**Cer 34:1**

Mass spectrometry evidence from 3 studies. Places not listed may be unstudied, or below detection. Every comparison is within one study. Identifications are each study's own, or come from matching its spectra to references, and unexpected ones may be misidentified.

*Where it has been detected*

• blood plasma (Homo sapiens)  1 study
• Hep3B cells (Homo sapiens)  1 study
• lung airways (Mus musculus)  1 study